# ADK1 Adenylate kinase, Chaetomium thermophilum

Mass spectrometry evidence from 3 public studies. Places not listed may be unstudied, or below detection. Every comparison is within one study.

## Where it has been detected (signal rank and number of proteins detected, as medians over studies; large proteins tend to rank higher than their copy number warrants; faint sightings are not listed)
cultured cells	rank 400 of 5000 (1 study)
mycelium	rank 520 of 3700 (1 study)

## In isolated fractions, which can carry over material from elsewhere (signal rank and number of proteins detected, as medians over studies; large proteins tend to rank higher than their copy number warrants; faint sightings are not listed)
cultured cells, high-molecular-weight SEC fractions	rank 780 of 3000 (1 study)